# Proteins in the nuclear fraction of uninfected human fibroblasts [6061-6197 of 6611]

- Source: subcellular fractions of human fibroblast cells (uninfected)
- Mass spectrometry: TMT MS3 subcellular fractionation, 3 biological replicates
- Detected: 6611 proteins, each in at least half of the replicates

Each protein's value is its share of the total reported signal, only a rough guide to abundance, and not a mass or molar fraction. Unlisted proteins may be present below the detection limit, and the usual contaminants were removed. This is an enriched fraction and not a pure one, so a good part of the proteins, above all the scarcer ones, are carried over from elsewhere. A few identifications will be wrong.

| symbol | accession | protein | share (ppm) | found in | known location |
| --- | --- | --- | --- | --- | --- |
| UBL3 | O95164 | Ubiquitin-like protein 3 | 13 | 3/3 | cell membrane |
| SLC15A4 | Q8N697 | Solute carrier family 15 member 4 | 13 | 3/3 | lysosome and endosome membrane |
| CLDND1 | Q9NY35 | Claudin domain-containing protein 1 | 13 | 3/3 | cell junction and tight junction |
| SFR1 | Q86XK3 | Swi5-dependent recombination DNA repair protein 1 homolog | 13 | 2/3 | nucleus |
| ZNF444 | Q8N0Y2 | Zinc finger protein 444 | 13 | 2/3 | nucleus |
| CFAP97 | Q9P2B7 | Cilia- and flagella-associated protein 97 | 13 | 3/3 |  |
| SNTA1 | Q13424 | Alpha-1-syntrophin | 13 | 3/3 | cell membrane and sarcolemma |
| INPP5B | P32019 | Type II inositol 1,4,5-trisphosphate 5-phosphatase | 13 | 3/3 | cytoplasm and cytosol |
| GSPT2 | Q8IYD1 | Eukaryotic peptide chain release factor GTP-binding subunit ERF3B | 13 | 3/3 | cytoplasm |
| SHROOM2 | Q13796 | Protein Shroom2 | 13 | 3/3 | apical cell membrane and cell junction |
| CDC42SE1 | Q9NRR8 | CDC42 small effector protein 1 | 13 | 3/3 | cytoplasm and cytoskeleton |
| PANK2 | Q9BZ23 | Pantothenate kinase 2, mitochondrial | 13 | 3/3 | mitochondrion and nucleus |
| EME1 | Q96AY2 | Structure-specific endonuclease subunit EME1 | 13 | 2/3 | nucleus and nucleolus |
| ANKRD44 | Q8N8A2 | Serine/threonine-protein phosphatase 6 regulatory ankyrin repeat subunit B | 13 | 3/3 |  |
| SPHK1 | Q9NYA1 | Sphingosine kinase 1 | 13 | 3/3 | cytoplasm and nucleus |
| COA6 | Q5JTJ3 | Cytochrome c oxidase assembly factor 6 homolog | 13 | 3/3 | mitochondrion |
| WDFY2 | Q96P53 | WD repeat and FYVE domain-containing protein 2 | 13 | 3/3 | endosome and early endosome |
| PLPP1 | O14494 | Phospholipid phosphatase 1 | 13 | 3/3 | cell membrane and apical cell membrane |
| PEF1 | Q9UBV8 | Peflin | 13 | 3/3 | cytoplasm and endoplasmic reticulum |
| ALS2 | Q96Q42 | Alsin | 13 | 3/3 |  |
| WDR81 | Q562E7 | WD repeat-containing protein 81 | 13 | 3/3 | early endosome membrane and late endosome membrane |
| DPH2 | Q9BQC3 | 2-(3-amino-3-carboxypropyl)histidine synthase subunit 2 | 13 | 3/3 |  |
| RIMOC1 | A6NDU8 | RAB7A-interacting MON1-CCZ1 complex subunit 1 | 13 | 3/3 | cytoplasm and cytosol |
| FBXW11 | Q9UKB1 | F-box/WD repeat-containing protein 11 | 13 | 3/3 | cytoplasm and nucleus |
| MAPK9 | P45984 | Mitogen-activated protein kinase 9 | 13 | 3/3 | cytoplasm and nucleus |
| PRKD3 | O94806 | Serine/threonine-protein kinase D3 | 13 | 3/3 | cytoplasm and membrane |
| AMDHD2 | Q9Y303 | N-acetylglucosamine-6-phosphate deacetylase | 13 | 3/3 |  |
| POLG | P54098 | DNA polymerase subunit gamma-1 | 13 | 3/3 | mitochondrion |
| NHEJ1 | Q9H9Q4 | Non-homologous end-joining factor 1 | 13 | 3/3 | nucleus and chromosome |
| TXNDC11 | Q6PKC3 | Thioredoxin domain-containing protein 11 | 13 | 3/3 | endoplasmic reticulum |
| GEN1 | Q17RS7 | Flap endonuclease GEN homolog 1 | 13 | 3/3 | nucleus |
| SLC30A5 | Q8TAD4 | Proton-coupled zinc antiporter SLC30A5 | 12 | 3/3 | Golgi and cytoplasmic vesicle |
| BLOC1S4 | Q9NUP1 | Biogenesis of lysosome-related organelles complex 1 subunit 4 | 12 | 3/3 | cytoplasm |
| BMPR2 | Q13873 | Bone morphogenetic protein receptor type-2 | 12 | 3/3 | cell membrane |
| SLC23A2 | Q9UGH3 | Solute carrier family 23 member 2 | 12 | 3/3 | cell membrane |
| TSPYL4 | Q9UJ04 | Testis-specific Y-encoded-like protein 4 | 12 | 3/3 |  |
| CTDSP2 | O14595 | Carboxy-terminal domain RNA polymerase II polypeptide A small phosphatase 2 | 12 | 2/3 | nucleus |
| HAUS1 | Q96CS2 | HAUS augmin-like complex subunit 1 | 12 | 3/3 | cytoplasm and cytoskeleton |
| DNAH5 | Q8TE73 | Dynein axonemal heavy chain 5 | 12 | 3/3 | cytoplasm and cytoskeleton |
| OGFRL1 | Q5TC84 | Opioid growth factor receptor-like protein 1 | 12 | 3/3 |  |
| PNMA2 | Q9UL42 | Paraneoplastic antigen Ma2 | 12 | 3/3 | nucleus and nucleolus |
| MARCHF7 | Q9H992 | E3 ubiquitin-protein ligase MARCHF7 | 12 | 2/3 | cytoplasm |
| Mgu | P10746 | Uroporphyrinogen-III synthase | 12 | 3/3 | cytoplasm and cytosol |
| ATG101 | Q9BSB4 | Autophagy-related protein 101 | 12 | 3/3 | cytoplasm and preautophagosomal structure |
| EPSTI1 | Q96J88 | Epithelial-stromal interaction protein 1 | 12 | 3/3 |  |
| DHX32 | Q7L7V1 | Putative pre-mRNA-splicing factor ATP-dependent RNA helicase DHX32 | 12 | 3/3 | nucleus and mitochondrion |
| IFT88 | Q13099 | Intraflagellar transport protein 88 homolog | 12 | 3/3 | cytoplasm and cytoskeleton |
| PCTP | Q9UKL6 | Phosphatidylcholine transfer protein | 12 | 3/3 | cytoplasm |
| S100PBP | Q96BU1 | S100P-binding protein | 12 | 3/3 | nucleus |
| TNFRSF10D | Q9UBN6 | Tumor necrosis factor receptor superfamily member 10D | 12 | 3/3 | membrane |
| TPRN | Q4KMQ1 | Taperin | 12 | 3/3 | cell projection and stereocilium |
| ULBP2 | Q9BZM5 | UL16-binding protein 2 | 12 | 2/3 | cell membrane and endoplasmic reticulum |
| R3HDM2 | Q9Y2K5 | R3H domain-containing protein 2 | 12 | 3/3 | nucleus |
| ITGA8 | P53708 | Integrin alpha-8 | 12 | 2/3 | membrane and cell membrane |
| FBXL12 | Q9NXK8 | F-box/LRR-repeat protein 12 | 12 | 3/3 |  |
| ISOC1 | Q96CN7 | Isochorismatase domain-containing protein 1 | 12 | 3/3 |  |
| GSTT1 | P30711 | Glutathione S-transferase theta-1 | 12 | 3/3 | cytoplasm |
| PHKB | Q93100 | Phosphorylase b kinase regulatory subunit beta | 12 | 3/3 | cell membrane |
| TSSC4 | Q9Y5U2 | U5 small nuclear ribonucleoprotein TSSC4 | 12 | 3/3 | nucleus and cytoplasm |
| TOM1L1 | O75674 | TOM1-like protein 1 | 12 | 3/3 | Golgi and endosome membrane |
| COQ5 | Q5HYK3 | 2-methoxy-6-polyprenyl-1,4-benzoquinol methylase, mitochondrial | 12 | 3/3 | mitochondrion |
| ZNHIT2 | Q9UHR6 | Zinc finger HIT domain-containing protein 2 | 12 | 3/3 |  |
| IFRD2 | Q12894 | Interferon-related developmental regulator 2 | 12 | 2/3 |  |
| KAT6A | Q92794 | Histone acetyltransferase KAT6A | 12 | 3/3 | nucleus and nucleolus |
| RTL8C | A6ZKI3 | Retrotransposon Gag-like protein 8C | 12 | 3/3 |  |
| SHROOM1 | Q2M3G4 | Protein Shroom1 | 12 | 3/3 | cytoplasm and cytoskeleton |
| CCDC18 | Q5T9S5 | Coiled-coil domain-containing protein 18 | 12 | 2/3 | cytoplasm and cytoskeleton |
| SLC25A29 | Q8N8R3 | Mitochondrial basic amino acids transporter | 12 | 3/3 | mitochondrion |
| ARHGAP28 | Q9P2N2 | Rho GTPase-activating protein 28 | 12 | 3/3 |  |
| MTO1 | Q9Y2Z2 | 5-taurinomethyluridine-[tRNA] synthase subunit MTO1, mitochondrial | 12 | 3/3 | mitochondrion |
| DNAJC14 | Q6Y2X3 | DnaJ homolog subfamily C member 14 | 12 | 3/3 | endoplasmic reticulum |
| ALMS1 | Q8TCU4 | Centrosome-associated protein ALMS1 | 12 | 3/3 | cytoplasm and cytoskeleton |
| EIPR1 | Q53HC9 | EARP and GARP complex-interacting protein 1 | 12 | 3/3 | Golgi |
| TRMT13 | Q9NUP7 | tRNA:m(4)X modification enzyme TRM13 homolog | 12 | 3/3 |  |
| KIAA1143 | Q96AT1 | Uncharacterized protein KIAA1143 | 12 | 3/3 |  |
| GPBP1 | Q86WP2 | Vasculin | 12 | 3/3 | nucleus and cytoplasm |
| MAP3K3 | Q99759 | Mitogen-activated protein kinase kinase kinase 3 | 12 | 3/3 |  |
| RAB3D | O95716 | Ras-related protein Rab-3D | 12 | 3/3 | cell membrane |
| NOCT | Q9UK39 | Nocturnin | 12 | 3/3 | cytoplasm and nucleus |
| FBLN7 | Q53RD9 | Fibulin-7 | 12 | 3/3 | secreted and extracellular space |
| MELTF | P08582 | Melanotransferrin | 12 | 2/3 | cell membrane |
| HERPUD1 | Q15011 | Homocysteine-responsive endoplasmic reticulum-resident ubiquitin-like domain member 1 protein | 12 | 3/3 | endoplasmic reticulum |
| PTAR1 | Q7Z6K3 | Protein prenyltransferase alpha subunit repeat-containing protein 1 | 12 | 3/3 |  |
| KCTD21 | Q4G0X4 | BTB/POZ domain-containing protein KCTD21 | 12 | 3/3 |  |
| ANK3 | Q12955 | Ankyrin-3 | 12 | 3/3 | cytoplasm and cytoskeleton |
| FERMT1 | Q9BQL6 | Fermitin family homolog 1 | 12 | 3/3 | cytoplasm and cytoskeleton |
| ELF4 | Q99607 | ETS-related transcription factor Elf-4 | 12 | 2/3 | nucleus and pml body |
| DOLPP1 | Q86YN1 | Dolichyldiphosphatase 1 | 12 | 3/3 | endoplasmic reticulum |
| PLEKHA4 | Q9H4M7 | Pleckstrin homology domain-containing family A member 4 | 12 | 3/3 | cytoplasm and membrane |
| ATP8B2 | P98198 | Phospholipid-transporting ATPase ID | 12 | 3/3 | cell membrane and endoplasmic reticulum |
| HDAC6 | Q9UBN7 | Protein deacetylase HDAC6 | 12 | 3/3 | cytoplasm and cytoskeleton |
| SCYL3 | Q8IZE3 | Protein-associating with the carboxyl-terminal domain of ezrin | 12 | 3/3 | cytoplasm and Golgi |
| PGGT1B | P53609 | Geranylgeranyl transferase type-1 subunit beta | 12 | 3/3 |  |
| TRAPPC14 | Q8WVR3 | Trafficking protein particle complex subunit 14 | 12 | 3/3 | cytoplasm and cytoskeleton |
| FIG4 | Q92562 | Polyphosphoinositide phosphatase | 12 | 3/3 | endosome membrane |
| EURL | Q9NYK6 | Protein EURL homolog | 12 | 3/3 |  |
| DAD1 | P61803 | Dolichyl-diphosphooligosaccharide--protein glycosyltransferase subunit DAD1 | 12 | 3/3 | endoplasmic reticulum |
| APOE | P02649 | Apolipoprotein E | 12 | 3/3 | secreted and extracellular space |
| GMIP | Q9P107 | GEM-interacting protein | 12 | 3/3 |  |
| STK11IP | Q8N1F8 | Serine/threonine-protein kinase 11-interacting protein | 12 | 2/3 | cytoplasm |
| MEGF6 | O75095 | Multiple epidermal growth factor-like domains protein 6 | 12 | 3/3 | secreted |
| PPP2R2D | Q66LE6 | Serine/threonine-protein phosphatase 2A 55 kDa regulatory subunit B delta isoform | 12 | 3/3 | cytoplasm |
| PLEKHJ1 | Q9NW61 | Pleckstrin homology domain-containing family J member 1 | 12 | 2/3 |  |
| KLHDC2 | Q9Y2U9 | Kelch domain-containing protein 2 | 11 | 3/3 | nucleus |
| ZFAND5 | O76080 | AN1-type zinc finger protein 5 | 11 | 3/3 | cytoplasm |
| ADAMTS2 | O95450 | A disintegrin and metalloproteinase with thrombospondin motifs 2 | 11 | 3/3 | secreted and extracellular space |
| PHKA2 | P46019 | Phosphorylase b kinase regulatory subunit alpha, liver isoform | 11 | 3/3 | cell membrane |
| SHB | Q15464 | SH2 domain-containing adapter protein B | 11 | 3/3 | cytoplasm and cell membrane |
| CCDC57 | Q2TAC2 | Coiled-coil domain-containing protein 57 | 11 | 3/3 | cytoplasm and cytoskeleton |
| DENND5B | Q6ZUT9 | DENN domain-containing protein 5B | 11 | 3/3 | membrane |
| PHETA2 | Q6ICB4 | Sesquipedalian-2 | 11 | 3/3 | early endosome and recycling endosome |
| SPAG7 | O75391 | Sperm-associated antigen 7 | 11 | 3/3 | nucleus |
| TRIM65 | Q6PJ69 | E3 ubiquitin-protein ligase TRIM65 | 11 | 3/3 | cytoplasm |
| KEAP1 | Q14145 | Kelch-like ECH-associated protein 1 | 11 | 3/3 | cytoplasm and nucleus |
| IFITM3 | Q01628 | Interferon-induced transmembrane protein 3 | 11 | 3/3 | cell membrane and late endosome membrane |
| PTS | Q03393 | 6-pyruvoyl tetrahydrobiopterin synthase | 11 | 2/3 |  |
| SLC35F6 | Q8N357 | Solute carrier family 35 member F6 | 11 | 3/3 | mitochondrion and lysosome |
| PIP4P1 | Q86T03 | Type 1 phosphatidylinositol 4,5-bisphosphate 4-phosphatase | 11 | 3/3 | late endosome membrane and lysosome |
| ALKBH6 | Q3KRA9 | Probable RNA/DNA demethylase ALKBH6 | 11 | 3/3 | cytoplasm and nucleus |
| APBA2 | Q99767 | Amyloid-beta A4 precursor protein-binding family A member 2 | 11 | 3/3 |  |
| CRTC3 | Q6UUV7 | CREB-regulated transcription coactivator 3 | 11 | 3/3 | nucleus and cytoplasm |
| PCBD1 | P61457 | Pterin-4-alpha-carbinolamine dehydratase | 11 | 3/3 | cytoplasm and nucleus |
| P2RX4 | Q99571 | P2X purinoceptor 4 | 11 | 3/3 | cell membrane and lysosome |
| TYSND1 | Q2T9J0 | Peroxisomal leader peptide-processing protease | 11 | 3/3 | peroxisome |
| CSPP1 | Q1MSJ5 | Centrosome and spindle pole-associated protein 1 | 11 | 3/3 | cytoplasm and cytoskeleton |
| MON1B | Q7L1V2 | Vacuolar fusion protein MON1 homolog B | 11 | 2/3 |  |
| RPAP1 | Q9BWH6 | RNA polymerase II-associated protein 1 | 11 | 3/3 | nucleus |
| PYROXD1 | Q8WU10 | Pyridine nucleotide-disulfide oxidoreductase domain-containing protein 1 | 11 | 3/3 | nucleus and cytoplasm |
| FAM8A1 | Q9UBU6 | Protein FAM8A1 | 11 | 2/3 | membrane |
| SIRT5 | Q9NXA8 | NAD-dependent protein deacylase sirtuin-5, mitochondrial | 11 | 3/3 | mitochondrion and cytoplasm |
| SNPH | O15079 | Syntaphilin | 11 | 3/3 | membrane and synapse |
| SAPCD2 | Q86UD0 | Suppressor APC domain-containing protein 2 | 11 | 3/3 | cytoplasm and nucleus |
| MOCOS | Q96EN8 | Molybdenum cofactor sulfurase | 11 | 3/3 |  |
| CHMP4C | Q96CF2 | Charged multivesicular body protein 4c | 11 | 3/3 | cytoplasm and cytosol |
| ASB6 | Q9NWX5 | Ankyrin repeat and SOCS box protein 6 | 11 | 3/3 | cytoplasm |
| VPS13D | Q5THJ4 | Intermembrane lipid transfer protein VPS13D | 11 | 3/3 |  |
| SPPL2B | Q8TCT7 | Signal peptide peptidase-like 2B | 11 | 3/3 | cell membrane and Golgi |